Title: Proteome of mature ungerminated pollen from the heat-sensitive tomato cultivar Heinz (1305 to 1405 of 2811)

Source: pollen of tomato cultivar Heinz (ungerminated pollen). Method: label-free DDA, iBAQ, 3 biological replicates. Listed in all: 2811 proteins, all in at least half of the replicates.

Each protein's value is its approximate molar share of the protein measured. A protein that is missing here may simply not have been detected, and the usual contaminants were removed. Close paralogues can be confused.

{"rank": 1305, "gene or accession": "LOC100217040", "accession": "B4FQ64", "name": "Solyc11g069180.2.1 Isovaleryl-CoA dehydrogenase (AHRD V3.3 *** B4FQ64_MAIZE)", "organism": "Zea mays", "share (ppm)": 39, "seen in": "2/3"}
{"rank": 1306, "gene or accession": "T459_18284", "accession": "A0A1U8H2Q8", "name": "Solyc06g076450.3.1 Ras-related protein RABA2c (AHRD V3.3 *** A0A1U8H2Q8_CAPAN)", "organism": "Capsicum annuum", "share (ppm)": 39, "seen in": "2/3"}
{"rank": 1307, "gene or accession": "CQW23_15777", "accession": "A0A2G2WN61", "name": "Solyc09g057660.3.1 Peptidylprolyl isomerase (AHRD V3.3 *** A0A2G2WN61_CAPBA)", "organism": "Capsicum baccatum", "share (ppm)": 39, "seen in": "3/3"}
{"rank": 1308, "gene or accession": "T459_33196", "accession": "A0A2G2XZM1", "name": "Solyc09g007540.3.1 Valine--tRNA ligase (AHRD V3.3 *** A0A2G2XZM1_CAPAN)", "organism": "Capsicum annuum", "share (ppm)": 39, "seen in": "3/3"}
{"rank": 1309, "gene or accession": "At4g23420", "accession": "Q8H1Q6", "name": "Solyc03g025410.4.1 NAD(P)-binding Rossmann-fold superfamily protein (AHRD V3.3 *** Q8H1Q6_ARATH)", "organism": "Arabidopsis thaliana", "share (ppm)": 39, "seen in": "3/3"}
{"rank": 1310, "gene or accession": "AGO1", "accession": "U3LKI5", "name": "Solyc06g074730.5.1 Argonaute (AHRD V3.11 *** tr", "organism": "Triticum aestivum", "share (ppm)": 39, "seen in": "3/3"}
{"rank": 1311, "gene or accession": "T459_12447", "accession": "A0A2G2ZPX7", "name": "Solyc12g007130.2.1 Protein LIKE COV 2 (AHRD V3.3 *** A0A2G2ZPX7_CAPAN)", "organism": "Capsicum annuum", "share (ppm)": 39, "seen in": "2/3"}
{"rank": 1312, "gene or accession": "CQW23_26576", "accession": "A0A2G2VP84", "name": "Solyc11g072530.2.1 V-type proton ATPase subunit a (AHRD V3.3 *** A0A2G2VP84_CAPBA)", "organism": "Capsicum baccatum", "share (ppm)": 39, "seen in": "2/3"}
{"rank": 1313, "gene or accession": "T459_21577", "accession": "A0A1U8E1A1", "name": "Solyc08g041890.4.1 Importin subunit alpha (AHRD V3.3 *** A0A1U8E1A1_CAPAN)", "organism": "Capsicum annuum", "share (ppm)": 39, "seen in": "3/3"}
{"rank": 1314, "gene or accession": "BVC80_1829g73", "accession": "A0A200QZ79", "name": "Solyc08g006140.4.1 Protein kinase domain (AHRD V3.11 *** tr", "organism": "Macleaya cordata", "share (ppm)": 39, "seen in": "3/3"}
{"rank": 1315, "gene or accession": "Solyc08g081430.3.1Mitochondrialimportinn", "accession": "Solyc08g081430.3.1Mitochondrialimportinn", "name": "Solyc08g081430.3.1 Mitochondrial import inner membrane translocase subunit Tim.1", "organism": "", "share (ppm)": 39, "seen in": "3/3"}
{"rank": 1316, "gene or accession": "tobADH1", "accession": "Q42953", "name": "Solyc04g064710.3.1 Alcohol dehydrogenase (AHRD V3.3 *** Q42953_TOBAC)", "organism": "Nicotiana tabacum", "share (ppm)": 39, "seen in": "3/3"}
{"rank": 1317, "gene or accession": "PFP-ALPHA", "accession": "A0A1U8GHK4", "name": "Solyc04g082880.4.1 Pyrophosphate--fructose 6-phosphate 1-phosphotransferase subunit alpha (AHRD V3.3 *** A0A1U8GHK4_CAPAN)", "organism": "Capsicum annuum", "share (ppm)": 39, "seen in": "2/3"}
{"rank": 1318, "gene or accession": "T459_13232", "accession": "A0A1U8GKH2", "name": "Solyc04g080160.3.1 COP9 signalosome complex subunit 4 (AHRD V3.3 *** A0A1U8GKH2_CAPAN)", "organism": "Capsicum annuum", "share (ppm)": 39, "seen in": "3/3"}
{"rank": 1319, "gene or accession": "A0A2G3CCP7", "accession": "A0A2G3CCP7", "name": "Solyc06g084440.3.1 NPL4-like protein (AHRD V3.3 *** A0A2G3CCP7_CAPCH)", "organism": "", "share (ppm)": 39, "seen in": "3/3"}
{"rank": 1320, "gene or accession": "CTI12_AA044110", "accession": "A0A2U1PL05", "name": "Solyc06g076780.3.1 Glycosyl hydrolase family protein (AHRD V3.3 *** A0A2U1PL05_ARTAN)", "organism": "Artemisia annua", "share (ppm)": 39, "seen in": "3/3"}
{"rank": 1321, "gene or accession": "Solyc10g006110.3.1EHdomain-containingpro", "accession": "Solyc10g006110.3.1EHdomain-containingpro", "name": "Solyc10g006110.3.1 EH domain-containing protein.1", "organism": "", "share (ppm)": 39, "seen in": "3/3"}
{"rank": 1322, "gene or accession": "Solyc12g007200.2.1Cyclin-dependentkinase", "accession": "Solyc12g007200.2.1Cyclin-dependentkinase", "name": "Solyc12g007200.2.1 Cyclin-dependent kinase F.1", "organism": "", "share (ppm)": 39, "seen in": "3/3"}
{"rank": 1323, "gene or accession": "A0A2G3DC30", "accession": "A0A2G3DC30", "name": "Solyc08g078140.3.1 Ubiquitin carboxyl-terminal hydrolase (AHRD V3.3 *** A0A2G3DC30_CAPCH)", "organism": "", "share (ppm)": 39, "seen in": "2/3"}
{"rank": 1324, "gene or accession": "ALDH22A1", "accession": "F4JC27", "name": "Solyc12g099290.2.1 Aldehyde dehydrogenase (AHRD V3.3 *** F4JC27_ARATH)", "organism": "Arabidopsis thaliana", "share (ppm)": 39, "seen in": "2/3"}
{"rank": 1325, "gene or accession": "CQW23_10960", "accession": "A0A2G2X173", "name": "Solyc04g080080.3.1 Glycosyltransferase (AHRD V3.3 *** A0A2G2X173_CAPBA)", "organism": "Capsicum baccatum", "share (ppm)": 38, "seen in": "3/3"}
{"rank": 1326, "gene or accession": "Solyc07g062560.3.1PollenallergenOlee.1", "accession": "Solyc07g062560.3.1PollenallergenOlee.1", "name": "Solyc07g062560.3.1 Pollen allergen Ole e.1", "organism": "", "share (ppm)": 38, "seen in": "3/3"}
{"rank": 1327, "gene or accession": "LOC109012313", "accession": "A0A2I4GZV4", "name": "Solyc01g096430.4.1 NADPH:quinone oxidoreductase-like (AHRD V3.3 *** A0A2I4GZV4_9ROSI)", "organism": "Juglans regia", "share (ppm)": 38, "seen in": "3/3"}
{"rank": 1328, "gene or accession": "LOC102592916", "accession": "M1E0D4", "name": "Solyc12g011120.4.1 Glucose-1-phosphate adenylyltransferase (AHRD V3.11 *** tr", "organism": "Solanum lycopersicum", "share (ppm)": 38, "seen in": "2/3"}
{"rank": 1329, "gene or accession": "E5GCB2", "accession": "E5GCB2", "name": "Solyc03g121640.3.1 Chaperonin-60 kDa protein (AHRD V3.3 *** E5GCB2_CUCME)", "organism": "Cucumis melo", "share (ppm)": 38, "seen in": "3/3"}
{"rank": 1330, "gene or accession": "A0A2G2VY34", "accession": "A0A2G2VY34", "name": "Solyc09g011300.3.1 Uracil phosphoribosyltransferase (AHRD V3.3 *** A0A2G2VY34_CAPBA),Pfam:PF14681", "organism": "Capsicum baccatum", "share (ppm)": 38, "seen in": "3/3"}
{"rank": 1331, "gene or accession": "CHLRE_17g710150v5", "accession": "A8IR41", "name": "Solyc01g109940.4.1 26S proteasome regulatory subunit (AHRD V3.11 *** tr", "organism": "Chlamydomonas reinhardtii", "share (ppm)": 38, "seen in": "3/3"}
{"rank": 1332, "gene or accession": "Solyc04g005080.3.1Pyruvatedehydrogenase.", "accession": "Solyc04g005080.3.1Pyruvatedehydrogenase.", "name": "Solyc04g005080.3.1 Pyruvate dehydrogenase .1", "organism": "", "share (ppm)": 38, "seen in": "2/3"}
{"rank": 1333, "gene or accession": "Solyc02g082710.3.1tail-anchoredproteinin", "accession": "Solyc02g082710.3.1tail-anchoredproteinin", "name": "Solyc02g082710.3.1 tail-anchored protein insertion receptor WRB-like protein (AHRD V3.3 *** AT4G16444.1)", "organism": "", "share (ppm)": 38, "seen in": "2/3"}
{"rank": 1334, "gene or accession": "BGLC1", "accession": "A0A1P8BG25", "name": "Solyc06g073760.3.1 Glycosyl hydrolase family protein (AHRD V3.3 *** A0A1P8BG25_ARATH)", "organism": "Arabidopsis thaliana", "share (ppm)": 38, "seen in": "2/3"}
{"rank": 1335, "gene or accession": "Solyc12g009960.2.1Eukaryotictranslationi", "accession": "Solyc12g009960.2.1Eukaryotictranslationi", "name": "Solyc12g009960.2.1 Eukaryotic translation initiation factor isoform 4G.1", "organism": "", "share (ppm)": 38, "seen in": "3/3"}
{"rank": 1336, "gene or accession": "A0A1J3J1U9", "accession": "A0A1J3J1U9", "name": "Solyc09g005740.3.1 Protein SLOW GREEN 1, chloroplastic (AHRD V3.3 *** A0A1J3J1U9_NOCCA)", "organism": "Noccaea caerulescens", "share (ppm)": 38, "seen in": "2/3"}
{"rank": 1337, "gene or accession": "CFOL_v3_36196", "accession": "A0A1Q3DK00", "name": "Solyc02g085490.2.1 DUF620 domain-containing protein (AHRD V3.3 *** A0A1Q3DK00_CEPFO)", "organism": "Cephalotus follicularis", "share (ppm)": 38, "seen in": "2/3"}
{"rank": 1338, "gene or accession": "LOC109005641", "accession": "A0A2I4G8G9", "name": "Solyc05g015630.3.1 nuclear transport factor 2-like (AHRD V3.3 *** A0A2I4G8G9_9ROSI)", "organism": "Juglans regia", "share (ppm)": 38, "seen in": "2/3"}
{"rank": 1339, "gene or accession": "At4g28000", "accession": "F4JKF8", "name": "Solyc03g007760.3.1 P-loop containing nucleoside triphosphate hydrolases superfamily protein (AHRD V3.3 *** F4JKF8_ARATH)", "organism": "Arabidopsis thaliana", "share (ppm)": 38, "seen in": "2/3"}
{"rank": 1340, "gene or accession": "Solyc11g011220.2.1transmembraneprotein(P", "accession": "Solyc11g011220.2.1transmembraneprotein(P", "name": "Solyc11g011220.2.1 transmembrane protein (Protein of unknown function DUF2359%2C transmembrane) (AHRD V3.3 *** AT1G23170.2)", "organism": "", "share (ppm)": 38, "seen in": "3/3"}
{"rank": 1341, "gene or accession": "T459_19637", "accession": "A0A1U8HGQ0", "name": "Solyc12g009250.4.1 10 kDa chaperonin (AHRD V3.11 *** tr", "organism": "Capsicum annuum", "share (ppm)": 38, "seen in": "2/3"}
{"rank": 1342, "gene or accession": "T459_33244", "accession": "A0A2G2XZE0", "name": "Solyc10g037980.2.1 Thioredoxin-like protein Clot (AHRD V3.3 *** A0A2G2XZE0_CAPAN)", "organism": "Capsicum annuum", "share (ppm)": 37, "seen in": "2/3"}
{"rank": 1343, "gene or accession": "K4CGE4", "accession": "K4CGE4", "name": "Solyc07g056110.3.1 Vacuolar cation/proton exchanger (AHRD V3.3 *** K4CGE4_SOLLC)", "organism": "", "share (ppm)": 37, "seen in": "2/3"}
{"rank": 1344, "gene or accession": "Solyc11g012270.2.1RhoGDP-dissociationinh", "accession": "Solyc11g012270.2.1RhoGDP-dissociationinh", "name": "Solyc11g012270.2.1 Rho GDP-dissociation inhibitor.1", "organism": "", "share (ppm)": 37, "seen in": "3/3"}
{"rank": 1345, "gene or accession": "Solyc09g007230.3.1Zincfingertranscriptio", "accession": "Solyc09g007230.3.1Zincfingertranscriptio", "name": "Solyc09g007230.3.1 Zinc finger transcription factor 53", "organism": "", "share (ppm)": 37, "seen in": "3/3"}
{"rank": 1346, "gene or accession": "F4ITS6", "accession": "F4ITS6", "name": "Solyc01g098600.3.1 Transmembrane protein, putative (DUF1068) (AHRD V3.3 *** F4ITS6_ARATH)", "organism": "Arabidopsis thaliana", "share (ppm)": 37, "seen in": "2/3"}
{"rank": 1347, "gene or accession": "P0482D04.4", "accession": "Q8RUL6", "name": "Solyc05g024235.1.1 Enoyl CoA hydratase-like protein (AHRD V3.3 *** Q8RUL6_ORYSJ)", "organism": "Oryza sativa", "share (ppm)": 37, "seen in": "2/3"}
{"rank": 1348, "gene or accession": "At1g45545", "accession": "A0A1P8AUD2", "name": "Solyc04g015110.3.1 WEAK CHLOROPLAST MOVEMENT UNDER BLUE LIGHT-like protein (DUF827) (AHRD V3.3 *-* A0A1P8AUD2_ARATH)", "organism": "Arabidopsis thaliana", "share (ppm)": 37, "seen in": "3/3"}
{"rank": 1349, "gene or accession": "Solyc11g019950.2.1Longchainbasebiosynthe", "accession": "Solyc11g019950.2.1Longchainbasebiosynthe", "name": "Solyc11g019950.2.1 Long chain base biosynthesis protein.1", "organism": "", "share (ppm)": 37, "seen in": "3/3"}
{"rank": 1350, "gene or accession": "CQW23_24379", "accession": "A0A2G2VUK9", "name": "Solyc10g083930.2.1 Peptidyl-prolyl cis-trans isomerase (AHRD V3.3 *** A0A2G2VUK9_CAPBA)", "organism": "Capsicum baccatum", "share (ppm)": 37, "seen in": "2/3"}
{"rank": 1351, "gene or accession": "CFOL_v3_33568", "accession": "A0A1Q3DCK9", "name": "Solyc10g080810.2.1 UBA domain-containing protein/Rhomboid domain-containing protein (AHRD V3.3 *** A0A1Q3DCK9_CEPFO)", "organism": "Cephalotus follicularis", "share (ppm)": 37, "seen in": "2/3"}
{"rank": 1352, "gene or accession": "DHDPS", "accession": "Q1PDD5", "name": "Solyc10g083110.3.1 4-hydroxy-tetrahydrodipicolinate synthase (AHRD V3.3 *** Q1PDD5_9ORYZ)", "organism": "Zizania latifolia", "share (ppm)": 37, "seen in": "2/3"}
{"rank": 1353, "gene or accession": "Solyc10g080590.2.160SribosomalproteinL.1", "accession": "Solyc10g080590.2.160SribosomalproteinL.1", "name": "Solyc10g080590.2.1 60S ribosomal protein L.1", "organism": "", "share (ppm)": 37, "seen in": "2/3"}
{"rank": 1354, "gene or accession": "A0A2G2Z5J6", "accession": "A0A2G2Z5J6", "name": "Solyc07g064270.3.1 Glucose-6-phosphate/phosphate translocator 2, chloroplastic (AHRD V3.3 *** A0A2G2Z5J6_CAPAN)", "organism": "Capsicum annuum", "share (ppm)": 37, "seen in": "2/3"}
{"rank": 1355, "gene or accession": "T459_04238", "accession": "A0A1U8FRI2", "name": "Solyc02g036440.3.1 ALA-interacting subunit (AHRD V3.3 *** A0A1U8FRI2_CAPAN)", "organism": "Capsicum annuum", "share (ppm)": 37, "seen in": "2/3"}
{"rank": 1356, "gene or accession": "A0A2U1ML03", "accession": "A0A2U1ML03", "name": "Solyc01g094150.3.1 AAA-type ATPase family protein (AHRD V3.3 *** A0A2U1ML03_ARTAN)", "organism": "Artemisia annua", "share (ppm)": 37, "seen in": "2/3"}
{"rank": 1357, "gene or accession": "LOC100272872", "accession": "B6U8E6", "name": "Solyc07g014640.3.1 Galactokinase (AHRD V3.3 *** B6U8E6_MAIZE)", "organism": "Zea mays", "share (ppm)": 37, "seen in": "2/3"}
{"rank": 1358, "gene or accession": "Solyc08g078690.3.1Vesicle-associatedprot", "accession": "Solyc08g078690.3.1Vesicle-associatedprot", "name": "Solyc08g078690.3.1 Vesicle-associated protein 1.1", "organism": "", "share (ppm)": 36, "seen in": "2/3"}
{"rank": 1359, "gene or accession": "T459_34266", "accession": "A0A2G2XWN6", "name": "Solyc01g104170.3.1 Ankyrin repeat domain-containing protein 2 (AHRD V3.3 *** A0A2G2XWN6_CAPAN)", "organism": "Capsicum annuum", "share (ppm)": 36, "seen in": "3/3"}
{"rank": 1360, "gene or accession": "Solyc11g068540.2.1beta-alaninesynthase", "accession": "Solyc11g068540.2.1beta-alaninesynthase", "name": "Solyc11g068540.2.1 beta-alanine synthase", "organism": "", "share (ppm)": 36, "seen in": "2/3"}
{"rank": 1361, "gene or accession": "BVC80_1837g235", "accession": "A0A200R415", "name": "Solyc06g072570.5.1 Ubiquitin-conjugating enzyme (AHRD V3.11 *** tr", "organism": "Macleaya cordata", "share (ppm)": 36, "seen in": "2/3"}
{"rank": 1362, "gene or accession": "LOC109009541", "accession": "A0A2I4GNX5", "name": "Solyc07g016170.4.1 L-arabinokinase-like (AHRD V3.3 *** A0A2I4GNX5_9ROSI)", "organism": "Juglans regia", "share (ppm)": 36, "seen in": "3/3"}
{"rank": 1363, "gene or accession": "T459_03034", "accession": "A0A1U8EGY9", "name": "Solyc01g073650.3.1 Serine/threonine-protein phosphatase (AHRD V3.3 *** A0A1U8EGY9_CAPAN)", "organism": "Capsicum annuum", "share (ppm)": 36, "seen in": "2/3"}
{"rank": 1364, "gene or accession": "A0A2G2WNC7", "accession": "A0A2G2WNC7", "name": "Solyc06g076360.5.1 Protein TOC75, chloroplastic (AHRD V3.11 *** tr", "organism": "Capsicum baccatum", "share (ppm)": 36, "seen in": "3/3"}
{"rank": 1365, "gene or accession": "A0A2G2VD05", "accession": "A0A2G2VD05", "name": "Solyc05g056490.4.1 3(2),5-bisphosphate nucleotidase (AHRD V3.3 *** A0A2G2VD05_CAPBA)", "organism": "Capsicum baccatum", "share (ppm)": 36, "seen in": "3/3"}
{"rank": 1366, "gene or accession": "CQW23_29073", "accession": "A0A2G2VIC9", "name": "Solyc12g094470.4.1 L-ascorbate oxidase-like protein (AHRD V3.11 *** tr", "organism": "Capsicum baccatum", "share (ppm)": 36, "seen in": "3/3"}
{"rank": 1367, "gene or accession": "Solyc08g069020.1.1RNApolymeraseIIdegrada", "accession": "Solyc08g069020.1.1RNApolymeraseIIdegrada", "name": "Solyc08g069020.1.1 RNA polymerase II degradation factor 1-like (AHRD V3.3 *** XP_004245429.1)", "organism": "", "share (ppm)": 36, "seen in": "3/3"}
{"rank": 1368, "gene or accession": "Solyc11g069040.3.1glyoxalase1", "accession": "Solyc11g069040.3.1glyoxalase1", "name": "Solyc11g069040.3.1 glyoxalase 1", "organism": "", "share (ppm)": 36, "seen in": "2/3"}
{"rank": 1369, "gene or accession": "LOC102600156", "accession": "M0ZZP4", "name": "Solyc01g103900.3.1 Phospholipase D (AHRD V3.11 *-* tr", "organism": "Solanum lycopersicum", "share (ppm)": 36, "seen in": "2/3"}
{"rank": 1370, "gene or accession": "T459_03112", "accession": "A0A2G3ALY9", "name": "Solyc01g081070.3.1 Protein transport protein SEC23 (AHRD V3.3 *** A0A2G3ALY9_CAPAN)", "organism": "Capsicum annuum", "share (ppm)": 36, "seen in": "3/3"}
{"rank": 1371, "gene or accession": "CQW23_20326", "accession": "A0A2G2W8F5", "name": "Solyc01g102590.3.1 Eukaryotic translation initiation factor 3 subunit C (AHRD V3.3 *-* A0A2G2W8F5_CAPBA)", "organism": "Capsicum baccatum", "share (ppm)": 36, "seen in": "3/3"}
{"rank": 1372, "gene or accession": "CEY00_Acc13263", "accession": "A0A2R6QVJ1", "name": "Solyc10g081410.2.1 Protein PLANT CADMIUM RESISTANCE like (AHRD V3.3 *** A0A2R6QVJ1_ACTCH)", "organism": "Actinidia chinensis", "share (ppm)": 36, "seen in": "3/3"}
{"rank": 1373, "gene or accession": "T459_31074", "accession": "A0A1U8EY77", "name": "Solyc12g095790.2.1 UDP-galactose transporter 2 (AHRD V3.3 *** A0A1U8EY77_CAPAN)", "organism": "Capsicum annuum", "share (ppm)": 36, "seen in": "2/3"}
{"rank": 1374, "gene or accession": "CTI12_AA085930", "accession": "A0A2U1Q178", "name": "Solyc07g053460.5.1 Cysteine protease (AHRD V3.11 *** tr", "organism": "Artemisia annua", "share (ppm)": 36, "seen in": "2/3"}
{"rank": 1375, "gene or accession": "CQW23_21168", "accession": "A0A2G2VX96", "name": "Solyc09g011760.3.1 Mitochondrial import inner membrane translocase subunit TIM10 (AHRD V3.3 *** A0A2G2VX96_CAPBA)", "organism": "Capsicum baccatum", "share (ppm)": 36, "seen in": "3/3"}
{"rank": 1376, "gene or accession": "CFOL_v3_08280", "accession": "A0A1Q3BA35", "name": "Solyc12g009180.2.1 Cupin_5 domain-containing protein (AHRD V3.3 *** A0A1Q3BA35_CEPFO)", "organism": "Cephalotus follicularis", "share (ppm)": 36, "seen in": "2/3"}
{"rank": 1377, "gene or accession": "M569_08319", "accession": "S8CIB7", "name": "Solyc10g080320.3.1 Adenylosuccinate synthetase (AHRD V3.3 *** S8CIB7_9LAMI)", "organism": "Genlisea aurea", "share (ppm)": 36, "seen in": "3/3"}
{"rank": 1378, "gene or accession": "CTI12_AA090440", "accession": "A0A2U1PZR8", "name": "Solyc08g066420.1.1 Polyketide cyclase/dehydrase and lipid transport superfamily protein (AHRD V3.3 *** A0A2U1PZR8_ARTAN)", "organism": "Artemisia annua", "share (ppm)": 36, "seen in": "2/3"}
{"rank": 1379, "gene or accession": "CTI12_AA599220", "accession": "A0A2U1KIF0", "name": "Solyc07g055850.5.1 Ubiquinone biosynthesis O-methyltransferase (AHRD V3.11 *** tr", "organism": "Artemisia annua", "share (ppm)": 35, "seen in": "2/3"}
{"rank": 1380, "gene or accession": "CEY00_Acc22028", "accession": "A0A2R6PS30", "name": "Solyc03g112270.3.1 Plant intracellular Ras-group-related LRR protein (AHRD V3.3 *** A0A2R6PS30_ACTCH)", "organism": "Actinidia chinensis", "share (ppm)": 35, "seen in": "3/3"}
{"rank": 1381, "gene or accession": "LOC108979567", "accession": "A0A2I4DFB0", "name": "Solyc05g054460.3.1 dolichyl-phosphate beta-glucosyltransferase-like (AHRD V3.3 *** A0A2I4DFB0_9ROSI)", "organism": "Juglans regia", "share (ppm)": 35, "seen in": "2/3"}
{"rank": 1382, "gene or accession": "BVC80_209g265", "accession": "A0A200QDP6", "name": "Solyc12g008570.3.1 Arginine-tRNA ligase (AHRD V3.3 *** A0A200QDP6_9MAGN)", "organism": "Macleaya cordata", "share (ppm)": 35, "seen in": "2/3"}
{"rank": 1383, "gene or accession": "LOC116212402", "accession": "A0A218W7U7", "name": "Solyc02g070510.3.1 Proteasome subunit alpha type (AHRD V3.3 *** A0A218W7U7_PUNGR)", "organism": "Punica granatum", "share (ppm)": 35, "seen in": "2/3"}
{"rank": 1384, "gene or accession": "CTI12_AA526000", "accession": "A0A2U1L635", "name": "Solyc01g091310.3.1 Transducin/WD40 repeat-like superfamily protein (AHRD V3.3 *** A0A2U1L635_ARTAN)", "organism": "Artemisia annua", "share (ppm)": 35, "seen in": "2/3"}
{"rank": 1385, "gene or accession": "CPK18", "accession": "B2KTA9", "name": "Solyc10g005750.3.1 Calcium-dependent protein kinase (AHRD V3.3 *-* B2KTA9_WHEAT)", "organism": "Triticum aestivum", "share (ppm)": 35, "seen in": "2/3"}
{"rank": 1386, "gene or accession": "Solyc10g007180.2.1MultipleorganellarRNAe", "accession": "Solyc10g007180.2.1MultipleorganellarRNAe", "name": "Solyc10g007180.2.1 Multiple organellar RNA editing factor 8, chloroplastic/mitochondrial (AHRD V3.3 *-* A0A2G3BCH1_CAPCH)", "organism": "", "share (ppm)": 35, "seen in": "2/3"}
{"rank": 1387, "gene or accession": "A0A0D3GTI7", "accession": "A0A0D3GTI7", "name": "Solyc07g042315.1.1 3-oxoacyl-[acyl-carrier-protein] synthase (AHRD V3.3 *** A0A0D3GTI7_9ORYZ)", "organism": "Oryza barthii", "share (ppm)": 35, "seen in": "3/3"}
{"rank": 1388, "gene or accession": "BVC80_9093g56", "accession": "A0A200PWV2", "name": "Solyc10g085200.2.1 Acyl-CoA oxidase/dehydrogenase (AHRD V3.3 *** A0A200PWV2_9MAGN)", "organism": "Macleaya cordata", "share (ppm)": 35, "seen in": "2/3"}
{"rank": 1389, "gene or accession": "BVC80_1831g210", "accession": "A0A200R7K5", "name": "Solyc06g007497.1.1 Ubiquitin-conjugating enzyme (AHRD V3.3 *** A0A200R7K5_9MAGN)", "organism": "Macleaya cordata", "share (ppm)": 35, "seen in": "2/3"}
{"rank": 1390, "gene or accession": "T459_13787", "accession": "A0A1U8GL93", "name": "Solyc05g054040.4.1 Transmembrane 9 superfamily member (AHRD V3.3 *** A0A1U8GL93_CAPAN)", "organism": "Capsicum annuum", "share (ppm)": 35, "seen in": "2/3"}
{"rank": 1391, "gene or accession": "A0A1U8F370", "accession": "A0A1U8F370", "name": "Solyc05g054220.3.1 SNF1-related kinase complex anchoring protein", "organism": "Capsicum annuum", "share (ppm)": 35, "seen in": "2/3"}
{"rank": 1392, "gene or accession": "Solyc04g014800.3.1myo-inositolmonophosph", "accession": "Solyc04g014800.3.1myo-inositolmonophosph", "name": "Solyc04g014800.3.1 myo-inositol monophosphatase 1", "organism": "", "share (ppm)": 35, "seen in": "3/3"}
{"rank": 1393, "gene or accession": "A0A2G3DCR6", "accession": "A0A2G3DCR6", "name": "Solyc08g076080.3.1 Xyloglucan endotransglucosylase/hydrolase (AHRD V3.3 *** A0A2G3DCR6_CAPCH)", "organism": "", "share (ppm)": 35, "seen in": "2/3"}
{"rank": 1394, "gene or accession": "A0A2G3CHZ4", "accession": "A0A2G3CHZ4", "name": "Solyc05g052470.3.1 Ferritin (AHRD V3.3 *** A0A2G3CHZ4_CAPCH)", "organism": "", "share (ppm)": 34, "seen in": "2/3"}
{"rank": 1395, "gene or accession": "At3g13800", "accession": "F4JEJ3", "name": "Solyc03g121670.4.1 Metallo-hydrolase/oxidoreductase superfamily protein (AHRD V3.3 *** F4JEJ3_ARATH)", "organism": "Arabidopsis thaliana", "share (ppm)": 34, "seen in": "2/3"}
{"rank": 1396, "gene or accession": "Solyc02g067180.3.1cystathioninegammasynt", "accession": "Solyc02g067180.3.1cystathioninegammasynt", "name": "Solyc02g067180.3.1 cystathionine gamma synthase", "organism": "", "share (ppm)": 34, "seen in": "2/3"}
{"rank": 1397, "gene or accession": "T459_26822", "accession": "A0A2G2YC56", "name": "Solyc05g009220.3.1 Glutamine--tRNA ligase (AHRD V3.3 *** A0A2G2YC56_CAPAN)", "organism": "Capsicum annuum", "share (ppm)": 34, "seen in": "3/3"}
{"rank": 1398, "gene or accession": "T459_20446", "accession": "A0A2G2Z4P1", "name": "Solyc07g056050.1.1 Transmembrane 9 superfamily member (AHRD V3.3 *** A0A2G2Z4P1_CAPAN)", "organism": "Capsicum annuum", "share (ppm)": 34, "seen in": "3/3"}
{"rank": 1399, "gene or accession": "Solyc01g090770.4.1alanine-tRNAligase(AHR", "accession": "Solyc01g090770.4.1alanine-tRNAligase(AHR", "name": "Solyc01g090770.4.1 alanine-tRNA ligase (AHRD V3.3 *** AT2G45060.1)", "organism": "", "share (ppm)": 34, "seen in": "3/3"}
{"rank": 1400, "gene or accession": "GA_TR20168_c0_g1_i1_g.67380", "accession": "A0A1J3DIC1", "name": "Solyc04g079270.4.1 Sorting and assembly machinery component 50-like protein (AHRD V3.3 *** A0A1J3DIC1_NOCCA)", "organism": "Noccaea caerulescens", "share (ppm)": 34, "seen in": "3/3"}
{"rank": 1401, "gene or accession": "Solyc01g090910.3.1Vesicle-associatedprot", "accession": "Solyc01g090910.3.1Vesicle-associatedprot", "name": "Solyc01g090910.3.1 Vesicle-associated protein 1.1", "organism": "", "share (ppm)": 34, "seen in": "2/3"}
{"rank": 1402, "gene or accession": "Solyc10g079550.3.1Mitochondrialfission.1", "accession": "Solyc10g079550.3.1Mitochondrialfission.1", "name": "Solyc10g079550.3.1 Mitochondrial fission.1", "organism": "", "share (ppm)": 34, "seen in": "2/3"}
{"rank": 1403, "gene or accession": "A0A2G2ZY23", "accession": "A0A2G2ZY23", "name": "Solyc12g005200.3.1 Electron transfer flavoprotein subunit alpha, mitochondrial (AHRD V3.3 *** A0A2G2ZY23_CAPAN)", "organism": "Capsicum annuum", "share (ppm)": 34, "seen in": "2/3"}
{"rank": 1404, "gene or accession": "Solyc02g005350.3.1succinyl-CoAligasealph", "accession": "Solyc02g005350.3.1succinyl-CoAligasealph", "name": "Solyc02g005350.3.1 succinyl-CoA ligase alpha 2 subunit", "organism": "", "share (ppm)": 34, "seen in": "2/3"}
{"rank": 1405, "gene or accession": "CQW23_04868", "accession": "A0A2G2XFV2", "name": "Solyc02g082800.3.1 Ubiquitin domain-containing protein DSK2b (AHRD V3.3 *** A0A2G2XFV2_CAPBA)", "organism": "Capsicum baccatum", "share (ppm)": 34, "seen in": "3/3"}